## Murideoxycholic acid

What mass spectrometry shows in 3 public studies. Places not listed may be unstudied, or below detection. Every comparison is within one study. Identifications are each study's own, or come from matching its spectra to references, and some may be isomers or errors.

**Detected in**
blood serum (Homo sapiens)  2 studies
liver (Mus musculus)  1 study

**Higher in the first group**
liver of adult mice with AAV-mediated hepatocyte Cox10 deletion or floxed controls; Cox10 knockout vs Cox10 floxed control: 55× (n=5)

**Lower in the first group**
serum of adults with cholelithiasis vs serum of adults; cholelithiasis with Liver Qi Stagnation syndrome vs healthy: 4.2× (n=30)
serum of adults with cholelithiasis vs serum of adults; cholelithiasis with Liver-Gallbladder Damp-Heat syndrome vs healthy: 6.7× (n=28)